CD5 interaction partners in mouse CD4+ T cells treated with pervanadate for 5 minutes

Pervanadate inhibits protein tyrosine phosphatases and so causes widespread tyrosine phosphorylation, mimicking strong receptor signalling. CD4+ T cells from mice whose endogenous CD5 carries a C-terminal One-Strep-tag were activated for two days, grown in IL-2, and then exposed to pervanadate for five minutes. CD5 complexes were isolated on Strep-Tactin beads, and identically treated wild-type cells served as the background control. CD5 is an inhibitory co-receptor of the T cell receptor.

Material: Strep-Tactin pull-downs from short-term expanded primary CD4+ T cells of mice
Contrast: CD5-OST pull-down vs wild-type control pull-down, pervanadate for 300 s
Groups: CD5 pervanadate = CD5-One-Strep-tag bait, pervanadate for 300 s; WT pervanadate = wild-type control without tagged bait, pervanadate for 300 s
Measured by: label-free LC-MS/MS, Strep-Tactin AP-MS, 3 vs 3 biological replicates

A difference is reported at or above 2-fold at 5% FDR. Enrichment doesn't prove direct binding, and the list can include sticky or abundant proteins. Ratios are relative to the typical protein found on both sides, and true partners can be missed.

Of 770 proteins tested, 62 were enriched.

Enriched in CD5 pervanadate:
Cd5: 1700-fold, 3/3 agree, q=0.0005; Cand1: 190-fold, 3/3 agree, q=0.0002; Ipo5: 78-fold, 3/3 agree, q=0.02; Ipo7: 75-fold, 3/3 agree, q=0.003; Xpo1: 74-fold, 3/3 agree, q=0.04; Tbc1d15: 71-fold, 3/3 agree, q=0.0005; Cse1l: 66-fold, 3/3 agree, q=0.0007; Eif4g2: 40-fold, 3/3 agree, q=0.003; Ankrd13a: 34-fold, 3/3 agree, q=0.0006; Tnpo1: 33-fold, 3/3 agree, q=0.01; Lrpprc: 31-fold, 3/3 agree, q=0.02; Ecpas: 27-fold, 3/3 agree, q=0.004.
Cblb: 25-fold, 3/3 agree, q=0.04; Zdhhc18: 20-fold, 3/3 agree, q=0.02; Snx1: 15-fold, 3/3 agree, q=0.01; Gcn1: 13-fold, 3/3 agree, q=0.005; Usp9x: 13-fold, 3/3 agree, q=0.007; Tmx1: 13-fold, 3/3 agree, q=0.01; Slc25a12: 12-fold, 3/3 agree, q=0.02; Stat5a: 12-fold, 3/3 agree, q=0.01; Rap1gds1: 12-fold, 3/3 agree, q=0.009; Eif4g1: 11-fold, 3/3 agree, q=0.003; Rab7a: 11-fold, 3/3 agree, q=0.003; Mlec: 11-fold, 3/3 agree, q=0.02.
Psmd5: 11-fold, 3/3 agree, q=0.02; Ncapd2: 8-fold, 3/3 agree, q=0.03; Rab10: 7.6-fold, 3/3 agree, q=0.02; Slc25a4: 7.4-fold, 3/3 agree, q=0.04; Lman2: 7.2-fold, 3/3 agree, q=0.009; Ptrh2: 6.7-fold, 3/3 agree, q=0.03; Bzw1: 6.7-fold, 3/3 agree, q=0.02; Cyrib: 6.5-fold, 3/3 agree, q=0.03; Kpnb1: 6-fold, 3/3 agree, q=0.04; Copg1: 5.8-fold, 3/3 agree, q=0.04; Stat3: 5.8-fold, 3/3 agree, q=0.03; Rab14: 5.4-fold, 3/3 agree, q=0.04.
Trap1: 5.3-fold, 3/3 agree, q=0.02; Tln1: 5.2-fold, 3/3 agree, q=0.02; Pdcd4: 4.9-fold, 3/3 agree, q=0.03; Eif5: 4.5-fold, 3/3 agree, q=0.03; Glmn: 4.4-fold, 3/3 agree, q=0.03; Atl3: 4.3-fold, 3/3 agree, q=0.04; Snx5: 4.2-fold, 3/3 agree, q=0.04; Atp1b3: 4.2-fold, 3/3 agree, q=0.05; Canx: 4.2-fold, 3/3 agree, q=0.03; Tgtp1/Tgtp2: 4-fold, 3/3 agree, q=0.04; Sting1: 3.9-fold, 3/3 agree, q=0.02; Slc25a5: 3.7-fold, 3/3 agree, q=0.02.
Copb2: 3.7-fold, 3/3 agree, q=0.03; Uqcrc1: 3.5-fold, 3/3 agree, q=0.02; Bax: 3.4-fold, 3/3 agree, q=0.05; Ssr1: 3.2-fold, 3/3 agree, q=0.04; Rab2a: 3-fold, 3/3 agree, q=0.05.

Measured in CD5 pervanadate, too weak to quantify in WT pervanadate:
Dcaf8: 3/3 replicates; Cwc22: 3/3 replicates; Hmox2: 3/3 replicates; Cbl: 3/3 replicates; Plin3: 3/3 replicates; Timm44: 3/3 replicates; Tnpo3: 3/3 replicates; Pals2: 3/3 replicates; Cul2: 3/3 replicates.

The E3 ubiquitin ligases CBL-B and CBL co-purify with CD5, as do STAT5A and STAT3. CAND1 and nuclear transport receptors again rank near the top, as they do without stimulation.